Parafibromin (I79_014652), Cricetulus griseus

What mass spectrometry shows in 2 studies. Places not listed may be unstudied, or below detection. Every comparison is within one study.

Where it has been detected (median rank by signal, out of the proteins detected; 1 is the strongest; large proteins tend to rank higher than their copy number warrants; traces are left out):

  CHO-K1 cells	rank 2100 of 5500 (1 study)
  CHO-K1GS cells	rank 2200 of 4700 (1 study)

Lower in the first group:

  stationary phase (168 h) vs exponential growth phase (96 h) [non-antibody-producing CHO-K1GS cells grown in shake-flask culture]: 1.6x (n=4)